Zymomonas mobilis ZMO1653 – Aspartokinase

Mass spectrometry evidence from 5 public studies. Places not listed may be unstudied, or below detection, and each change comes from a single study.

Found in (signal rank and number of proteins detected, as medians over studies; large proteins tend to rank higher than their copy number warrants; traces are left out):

• cultured cells; #120 of 1500 (5 studies, 88 to 140)

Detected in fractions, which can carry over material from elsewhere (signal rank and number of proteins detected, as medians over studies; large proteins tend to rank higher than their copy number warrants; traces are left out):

• cultured cells, culture medium; #150 of 1200 (1 study)

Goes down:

• cellobiose-adapted growth vs glucose growth [extracellular fraction (culture supernatant) of Zymomonas mobilis ZM4 expressing Caulobacter crescentus glycosyl hydrolase GH3]: 1.9x (n=3)
• aerobic vs anaerobic growth, rich medium, stationary phase [Zymomonas mobilis ZM4 cells grown in rich medium with glucose]: 1.6x (n=3)